## Caenorhabditis elegans sna-3 NADAR domain-containing protein [Q9GYR5]

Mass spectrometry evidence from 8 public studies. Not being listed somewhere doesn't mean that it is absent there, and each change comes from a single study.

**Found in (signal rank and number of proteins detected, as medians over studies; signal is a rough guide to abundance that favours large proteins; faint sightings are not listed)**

- embryo  rank 1000 of 1900 (1 study)
- whole animal  rank 2600 of 5000 (3 studies, 2500 to 2900)
- whole organism  rank 3200 of 5300 (1 study)

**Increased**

- day 6 vs day 0, wild type — insoluble protein aggregates from Caenorhabditis elegans — 1.9-fold (n=3)

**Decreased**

- 5-Ph-IAA-AM (SNA-3 degron depletion) vs DMSO — embryo extracts of C. elegans expressing GFP-tagged SNA-2 and auxin-degron-tagged SNA-3 — quantified only in DMSO control (n=2)

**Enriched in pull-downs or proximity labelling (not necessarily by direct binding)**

- GFP-SNA-1 anti-GFP pull-down vs control beads — immunoprecipitates from embryonic extract of Caenorhabditis elegans expressing GFP-tagged SNA-1 — quantified only in SNA-1 pull-down (n=3)
- GFP-SNA-3 anti-GFP pull-down vs control beads — immunoprecipitates from embryonic extract of Caenorhabditis elegans expressing GFP-tagged SNA-3 — 160-fold (n=3)
- GFP-SNA-3 anti-GFP pull-down vs control beads, both from RNase A/T1-treated extract — immunoprecipitates from RNase A/T1-treated embryonic extract of Caenorhabditis elegans expressing GFP-tagged SNA-3 — 63-fold (n=3)
- SNA-2::GFP pull-down vs control beads — anti-GFP pull-downs from embryo extracts of C. elegans expressing SNA-2::GFP — quantified only in SNA-2 GFP IP (n=4)
- GFP-CMTR-1 pull-down vs control beads — anti-GFP nanobody pull-downs from embryo extracts of C. elegans expressing GFP-3xFLAG-CMTR-1 — quantified only in GFP-CMTR-1 IP (n=4)